## Chlorocebus sabaeus CYP20A1, Cytochrome P450 family 20 subfamily A member 1

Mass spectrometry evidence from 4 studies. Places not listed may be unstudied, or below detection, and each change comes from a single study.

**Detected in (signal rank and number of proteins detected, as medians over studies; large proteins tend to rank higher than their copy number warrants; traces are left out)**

- Vero E6 cells  no. 750 of 5100 (2 studies, 480 to 1000)
- Vero E6 cells (Chlorocebus sabaeus with Severe acute respiratory syndrome coronavirus 2)  no. 1300 of 4400 (3 studies, 490 to 2700)
- COS-7 cells  no. 2700 of 7900 (1 study)